**Chlamydomonas reinhardtii CHLRE_03g143947v5 SnoaL-like domain-containing protein**

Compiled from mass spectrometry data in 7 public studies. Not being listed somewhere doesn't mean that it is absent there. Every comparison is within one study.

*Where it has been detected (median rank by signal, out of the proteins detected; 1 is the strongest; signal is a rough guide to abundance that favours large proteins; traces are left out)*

* cultured cells: #1900 of 4400 (6 studies, 1300 to 3900)

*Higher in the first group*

* very low CO2 (24 h) vs high CO2, in wild type, in Chlamydomonas reinhardtii CC-4349 cells grown photoautotrophically: 1.7× (n=6)
* very low CO2 (24 h) vs high CO2, in CP12 deletion mutant, in Chlamydomonas reinhardtii CC-4349 cells grown photoautotrophically: 2.7× (n=6)